MtnA (Metallothionein-1), Drosophila melanogaster

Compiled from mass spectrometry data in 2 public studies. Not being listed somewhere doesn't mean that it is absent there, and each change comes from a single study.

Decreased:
  P. entomophila infection (6 h) vs uninfected, in dissected guts of adult male Drosophila melanogaster: 2.6× (n=5)
  P. entomophila infection (16 h) vs uninfected, in dissected guts of adult male Drosophila melanogaster: 2.8× (n=5)
  P. entomophila infection (16 h) vs uninfected, in dissected guts of adult female Drosophila melanogaster: 5.5× (n=5)
  salm knockdown vs wild type, in indirect flight muscles of adult Drosophila melanogaster: 2.4× (n=2)

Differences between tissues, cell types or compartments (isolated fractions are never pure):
  jump muscle vs flight muscle, in Drosophila melanogaster: 1.8× lower (n=2)